## CHLRE_01g001550v5 Translation initiation factor IF-3 in Chlamydomonas reinhardtii

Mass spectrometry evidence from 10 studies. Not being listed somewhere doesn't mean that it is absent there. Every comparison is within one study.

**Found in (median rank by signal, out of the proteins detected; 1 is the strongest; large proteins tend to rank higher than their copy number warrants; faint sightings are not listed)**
cultured cells	no. 1700 of 3100 (8 studies, middle half 1200 to 2100)

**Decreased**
Chlamydomonas reinhardtii CC-4349 cells grown photoautotrophically; very low CO2 (24 h) vs high CO2, in wild type: 2.5x (n=6)
Chlamydomonas reinhardtii CC-4349 cells grown photoautotrophically; very low CO2 (24 h) vs high CO2, in CP12 deletion mutant: 1.7x (n=6)

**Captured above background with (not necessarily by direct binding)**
anti-HA pull-downs from Chlamydomonas reinhardtii cells; HA-tagged uS3 pull-down (chloramphenicol) vs wild-type untagged control pull-down: quantified only in uS3 chloramphenicol (n=3)
anti-HA pull-downs of plastid ribosomes (uL5c-HA) from Chlamydomonas reinhardtii CC-1690 cells vs anti-HA pull-downs from Chlamydomonas reinhardtii CC-1690 cells without HA-tagged protein; uL5c-HA pull-down vs untagged control, both after 15 min at 40 °C: 7.7x (n=3)